# nga (Nicotine adenine dinucleotide glycohydrolase) in Streptococcus pyogenes

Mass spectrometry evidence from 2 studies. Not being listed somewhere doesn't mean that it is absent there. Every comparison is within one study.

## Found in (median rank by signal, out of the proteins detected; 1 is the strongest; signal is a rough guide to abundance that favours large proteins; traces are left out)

- cultured cells	#86 of 1200 (1 study)

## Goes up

- yebC deletion vs yebC-complemented deletion strain, mid-logarithmic phase, in Streptococcus pyogenes SF370 (M1 GAS) cells grown in THY medium: 8.4x (n=3)

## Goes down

- clpX deletion vs wild type, in Streptococcus pyogenes MGAS10870 (emm3) cultures grown in THY broth to exponential phase: 4.8x (n=3)